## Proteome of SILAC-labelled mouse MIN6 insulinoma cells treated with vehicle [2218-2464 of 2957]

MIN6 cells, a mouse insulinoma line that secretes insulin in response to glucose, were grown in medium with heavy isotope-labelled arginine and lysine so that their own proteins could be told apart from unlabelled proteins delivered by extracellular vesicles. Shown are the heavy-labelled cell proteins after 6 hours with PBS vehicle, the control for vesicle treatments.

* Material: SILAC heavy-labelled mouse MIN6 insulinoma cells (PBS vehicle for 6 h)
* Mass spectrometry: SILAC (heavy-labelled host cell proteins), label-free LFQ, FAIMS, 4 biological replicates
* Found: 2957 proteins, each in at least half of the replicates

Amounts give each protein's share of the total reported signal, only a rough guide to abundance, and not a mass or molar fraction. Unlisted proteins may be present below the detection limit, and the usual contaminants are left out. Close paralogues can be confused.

| gene | accession | amount (ppm) | detected in |
| --- | --- | --- | --- |
| Utp15 | Q8C7V3 | 25 | 4/4 |
| C2cd2l | Q80X80 | 25 | 4/4 |
| Wdr44 | Q6NVE8 | 25 | 4/4 |
| Rad23b | P54728 | 25 | 2/4 |
| Arhgap35 | Q91YM2 | 25 | 4/4 |
| Irgm1 | Q60766 | 25 | 3/4 |
| Xrn2 | Q9DBR1 | 25 | 3/4 |
| Erlin1 | Q91X78 | 25 | 4/4 |
| Vps16 | Q920Q4 | 25 | 4/4 |
| Hsd17b8 | P50171 | 25 | 4/4 |
| Kdm1a | Q6ZQ88 | 25 | 3/4 |
| Pecr | Q99MZ7 | 25 | 3/4 |
| Emc2 | Q9CRD2 | 25 | 4/4 |
| Dnmt3a | O88508 | 25 | 4/4 |
| Stk26 | Q99JT2 | 25 | 2/4 |
| Aldh6a1 | Q9EQ20 | 24 | 3/4 |
| Cenpv | Q9CXS4 | 24 | 3/4 |
| Znf638 | Q61464 | 24 | 3/4 |
| Letmd1 | Q924L1 | 24 | 4/4 |
| Aldh16a1 | Q571I9 | 24 | 3/4 |
| Rhot2 | Q8JZN7 | 24 | 4/4 |
| Tmx4 | Q8C0L0 | 24 | 2/4 |
| Sbf1 | Q6ZPE2 | 24 | 4/4 |
| Ugp2 | Q91ZJ5 | 24 | 4/4 |
| Prkab1 | Q9R078 | 24 | 2/4 |
| Vps26b | Q8C0E2 | 24 | 3/4 |
| Pmvk | Q9D1G2 | 24 | 3/4 |
| H2-K1 | P01901 | 24 | 3/4 |
| Tomm34 | Q9CYG7 | 24 | 2/4 |
| Usp8 | Q80U87 | 24 | 4/4 |
| Yif1b | Q9CX30 | 24 | 3/4 |
| Camk1 | Q91YS8 | 23 | 4/4 |
| Lpgat1 | Q91YX5 | 23 | 4/4 |
| Ppm1l | Q8BHN0 | 23 | 4/4 |
| Babam2 | Q8K3W0 | 23 | 4/4 |
| Vps4a | Q8VEJ9 | 23 | 2/4 |
| Bles03 | Q8VD62 | 23 | 3/4 |
| Prpsap1 | Q9D0M1 | 23 | 3/4 |
| Rae1 | Q8C570 | 23 | 3/4 |
| Cops7a | Q9CZ04 | 23 | 2/4 |
| Paf1 | Q8K2T8 | 23 | 3/4 |
| Cdkn2aip | Q8BI72 | 23 | 3/4 |
| Slc25a24 | Q8BMD8 | 23 | 4/4 |
| Cpsf2 | O35218 | 23 | 3/4 |
| Chchd6 | Q91VN4 | 23 | 4/4 |
| Exoc5 | Q3TPX4 | 23 | 3/4 |
| Mrps35 | Q8BJZ4 | 23 | 3/4 |
| Plec | Q9QXS1 | 23 | 3/4 |
| Zzef1 | Q5SSH7 | 23 | 3/4 |
| Armc6 | Q8BNU0 | 23 | 3/4 |
| Plod3 | Q9R0E1 | 23 | 4/4 |
| Nup210 | Q9QY81 | 23 | 4/4 |
| Ube4b | Q9ES00 | 23 | 4/4 |
| Slc38a4 | Q8R1S9 | 23 | 2/4 |
| Pofut1 | Q91ZW2 | 23 | 4/4 |
| Usp16 | Q99LG0 | 23 | 4/4 |
| Acy1 | Q99JW2 | 23 | 3/4 |
| Akap8l | Q9R0L7 | 23 | 3/4 |
| Echdc2 | Q3TLP5 | 23 | 2/4 |
| Tmco3 | Q8BH01 | 23 | 4/4 |
| Celf4 | Q7TSY6 | 23 | 3/4 |
| Ddhd2 | Q80Y98 | 23 | 4/4 |
| Trip13 | Q3UA06 | 23 | 4/4 |
| Adss2 | P46664 | 23 | 4/4 |
| Ppm1e | Q80TL0 | 23 | 3/4 |
| Capn1 | O35350 | 23 | 3/4 |
| Stxbp2 | Q64324 | 22 | 4/4 |
| Nup188 | Q6ZQH8 | 22 | 4/4 |
| Rfk | Q8CFV9 | 22 | 4/4 |
| Dohh | Q99LN9 | 22 | 4/4 |
| Dnph1 | Q80VJ3 | 22 | 2/4 |
| Slc4a1ap | E9PX68 | 22 | 4/4 |
| Ogfr | Q99PG2 | 22 | 3/4 |
| Aqr | Q8CFQ3 | 22 | 4/4 |
| Lage3 | Q9CR70 | 22 | 4/4 |
| Xrn1 | P97789 | 22 | 4/4 |
| Cluh | Q5SW19 | 22 | 3/4 |
| Atp7a | Q64430 | 22 | 4/4 |
| Prepl | Q8C167 | 22 | 4/4 |
| Gcc1 | Q9D4H2 | 22 | 4/4 |
| Sirt5 | Q8K2C6 | 22 | 4/4 |
| Timm8b | P62077 | 22 | 3/4 |
| Tex10 | Q3URQ0 | 22 | 4/4 |
| Rnf2 | Q9CQJ4 | 22 | 3/4 |
| Cep131 | Q62036 | 22 | 4/4 |
| Bola2 | Q8BGS2 | 22 | 2/4 |
| Mcmbp | Q8R3C0 | 22 | 3/4 |
| Eml3 | Q8VC03 | 22 | 4/4 |
| Wrnip1 | Q91XU0 | 22 | 4/4 |
| Sh3kbp1 | Q8R550 | 22 | 4/4 |
| Pax6 | P63015 | 22 | 4/4 |
| Abhd10 | Q6PE15 | 22 | 3/4 |
| Glp1r | O35659 | 22 | 4/4 |
| Pnpla6 | Q3TRM4 | 22 | 4/4 |
| Ssbp1 | Q9CYR0 | 22 | 3/4 |
| Mrps17 | Q9CQE3 | 22 | 2/4 |
| Ccdc6 | D3YZP9 | 22 | 3/4 |
| Anapc5 | Q8BTZ4 | 22 | 3/4 |
| Stag2 | O35638 | 22 | 4/4 |
| Tspan7 | Q62283 | 22 | 2/4 |
| Heatr1 | G3X9B1 | 22 | 4/4 |
| Unc119b | Q8C4B4 | 22 | 3/4 |
| Mtnd4 | P03911 | 22 | 4/4 |
| Myo18a | Q9JMH9 | 21 | 4/4 |
| Trappc12 | Q8K2L8 | 21 | 2/4 |
| Mecp2 | Q9Z2D6 | 21 | 4/4 |
| Ndufs8 | Q8K3J1 | 21 | 2/4 |
| Bccip | Q9CWI3 | 21 | 4/4 |
| Pik3c2a | Q61194 | 21 | 4/4 |
| Sgsm1 | Q8BPQ7 | 21 | 4/4 |
| Kif3b | Q61771 | 21 | 3/4 |
| Enah | Q03173 | 21 | 4/4 |
| Dnajc19 | Q9CQV7 | 21 | 2/4 |
| Gcg | P55095 | 21 | 2/4 |
| Qsox2 | Q3TMX7 | 21 | 4/4 |
| Cks2 | P56390 | 21 | 4/4 |
| Echdc1 | Q9D9V3 | 21 | 2/4 |
| Denr | Q9CQJ6 | 21 | 4/4 |
| Rapgef4 | Q9EQZ6 | 21 | 4/4 |
| Mrps2 | Q924T2 | 21 | 3/4 |
| Stam2 | O88811 | 21 | 2/4 |
| Pdx1 | P52946 | 21 | 3/4 |
| Qsox1 | Q8BND5 | 21 | 4/4 |
| Snx9 | Q91VH2 | 21 | 3/4 |
| Thoc5 | Q8BKT7 | 21 | 4/4 |
| Nsdhl | Q9R1J0 | 21 | 3/4 |
| Armt1 | A6H630 | 21 | 4/4 |
| Pum1 | Q80U78 | 21 | 3/4 |
| Plscr1 | Q9JJ00 | 21 | 3/4 |
| Sh3bgrl | Q9JJU8 | 21 | 2/4 |
| Cog8 | Q9JJA2 | 21 | 4/4 |
| Ctdp1 | Q7TSG2 | 21 | 3/4 |
| Uaca | Q8CGB3 | 21 | 3/4 |
| Anapc7 | Q9WVM3 | 21 | 3/4 |
| Vps33b | P59016 | 21 | 3/4 |
| Gdpd1 | Q9CRY7 | 21 | 3/4 |
| Os9 | Q8K2C7 | 21 | 4/4 |
| Ocrl | Q6NVF0 | 21 | 3/4 |
| Ppox | P51175 | 21 | 3/4 |
| Fbxo2 | Q80UW2 | 21 | 3/4 |
| Ltn1 | Q6A009 | 20 | 4/4 |
| Hint3 | Q9CPS6 | 20 | 2/4 |
| Gfus | P23591 | 20 | 2/4 |
| Mrps28 | Q9CY16 | 20 | 4/4 |
| Slmap | Q3URD3 | 20 | 4/4 |
| Gosr1 | O88630 | 20 | 2/4 |
| Prpf39 | Q8K2Z2 | 20 | 4/4 |
| Emc7 | Q9EP72 | 20 | 3/4 |
| Vmp1 | Q99KU0 | 20 | 4/4 |
| Naa38 | Q9D2U5 | 20 | 4/4 |
| Eif2d | Q61211 | 20 | 3/4 |
| Nup85 | Q8R480 | 20 | 2/4 |
| Trappc1 | Q5NCF2 | 20 | 4/4 |
| Ipo11 | Q8K2V6 | 20 | 3/4 |
| Cog4 | Q8R1U1 | 20 | 4/4 |
| Golph3 | Q9CRA5 | 20 | 3/4 |
| Man2c1 | Q91W89 | 20 | 3/4 |
| Dennd10 | Q9D8N2 | 20 | 3/4 |
| Ccdc90b | Q8C3X2 | 20 | 3/4 |
| Kdm2a | P59997 | 20 | 4/4 |
| Prcp | Q7TMR0 | 20 | 4/4 |
| Aup1 | P70295 | 20 | 4/4 |
| Fam91a1 | Q3UVG3 | 20 | 4/4 |
| Bin1 | O08539 | 20 | 3/4 |
| Pacs1 | Q8K212 | 20 | 4/4 |
| Fech | P22315 | 20 | 2/4 |
| Mrps10 | Q80ZK0 | 20 | 3/4 |
| Exoc4 | O35382 | 20 | 4/4 |
| Nup50 | Q9JIH2 | 20 | 2/4 |
| Plod2 | Q9R0B9 | 20 | 3/4 |
| Ubr7 | Q8BU04 | 20 | 3/4 |
| Clip1 | Q922J3 | 20 | 4/4 |
| Fbxl15 | Q91W61 | 20 | 4/4 |
| Ehd4 | Q9EQP2 | 20 | 4/4 |
| Timeless | Q9R1X4 | 20 | 3/4 |
| Cux1 | P70403 | 20 | 4/4 |
| Fryl | F8VQ05 | 19 | 4/4 |
| Mdn1 | J3QMC5 | 19 | 4/4 |
| Fam114a2 | Q8VE88 | 19 | 3/4 |
| Zc3h15 | Q3TIV5 | 19 | 2/4 |
| Cbr4 | Q91VT4 | 19 | 2/4 |
| Plpbp | Q9Z2Y8 | 19 | 2/4 |
| Srpk2 | O54781 | 19 | 3/4 |
| C1galt1 | Q9JJ06 | 19 | 3/4 |
| Ahcyl2 | Q68FL4 | 19 | 4/4 |
| Syt2 | P46097 | 19 | 2/4 |
| Cpsf1 | Q9EPU4 | 19 | 3/4 |
| Tapt1 | Q4VBD2 | 19 | 3/4 |
| Mrfap1 | Q9CQL7 | 19 | 2/4 |
| Rnf113a2 | Q14B01 | 19 | 4/4 |
| Bckdhb | Q6P3A8 | 19 | 3/4 |
| Anapc2 | Q8BZQ7 | 19 | 3/4 |
| Nmt1 | O70310 | 19 | 2/4 |
| Flii | Q9JJ28 | 19 | 4/4 |
| Ikbip | Q9DBZ1 | 19 | 4/4 |
| Clasp1 | A0A087WS18 | 19 | 3/4 |
| Ints1 | Q6P4S8 | 19 | 4/4 |
| Gmip | Q6PGG2 | 19 | 4/4 |
| Stx6 | Q9JKK1 | 19 | 3/4 |
| Trappc6b | Q9D289 | 19 | 2/4 |
| Pbrm1 | Q8BSQ9 | 19 | 4/4 |
| Tecpr1 | Q80VP0 | 19 | 4/4 |
| Pik3r4 | Q8VD65 | 19 | 4/4 |
| Lman2l | P59481 | 19 | 3/4 |
| Clybl | Q8R4N0 | 19 | 3/4 |
| Pitpnm2 | Q6ZPQ6 | 19 | 4/4 |
| Fam20b | Q8VCS3 | 18 | 2/4 |
| Pcyt2 | Q922E4 | 18 | 3/4 |
| Sephs1 | Q8BH69 | 18 | 4/4 |
| Cnot9 | Q9JKY0 | 18 | 3/4 |
| Mboat1 | Q8BH98 | 18 | 4/4 |
| Znf830 | Q8R1N0 | 18 | 3/4 |
| Ddx18 | Q8K363 | 18 | 4/4 |
| Prnp | P04925 | 18 | 3/4 |
| Slc25a25 | A2ASZ8 | 18 | 3/4 |
| Mrpl48 | Q8JZS9 | 18 | 3/4 |
| Senp7 | Q8BUH8 | 18 | 3/4 |
| Gucy2c | Q3UWA6 | 18 | 3/4 |
| Prcc | Q9EQC8 | 18 | 4/4 |
| Ddi2 | A2ADY9 | 18 | 3/4 |
| Rassf2 | Q8BMS9 | 18 | 4/4 |
| Ppm1h | Q3UYC0 | 18 | 3/4 |
| Parp3 | Q3ULW8 | 18 | 4/4 |
| Vac14 | Q80WQ2 | 18 | 4/4 |
| Spryd4 | Q91WK1 | 18 | 3/4 |
| Crk | Q64010 | 18 | 4/4 |
| Chst11 | Q9JME2 | 18 | 3/4 |
| Taok2 | Q6ZQ29 | 18 | 4/4 |
| Rogdi | Q3TDK6 | 18 | 4/4 |
| Fkbp15 | Q6P9Q6 | 18 | 4/4 |
| Pdcd4 | Q61823 | 18 | 2/4 |
| Kif20a | P97329 | 18 | 4/4 |
| Hk1 | P17710 | 18 | 4/4 |
| Aass | Q99K67 | 18 | 3/4 |
| Pcm1 | Q9R0L6 | 18 | 3/4 |
| Yy1/Yy2 | Q00899 | 18 | 4/4 |
| Cmtr1 | Q9DBC3 | 18 | 4/4 |
| Tpx2 | A2APB8 | 18 | 2/4 |
| Kif3a | P28741 | 18 | 4/4 |
| Dctn4 | Q8CBY8 | 18 | 4/4 |
| Tfip11 | Q9ERA6 | 18 | 4/4 |
| Dip2b | Q3UH60 | 18 | 4/4 |
| Kntc1 | Q8C3Y4 | 18 | 3/4 |
| Kidins220 | E9Q9B7 | 18 | 4/4 |
| Osbpl9 | A2A8Z1 | 18 | 3/4 |
| Ncdn | Q9Z0E0 | 18 | 3/4 |
| Trio | Q0KL02 | 17 | 4/4 |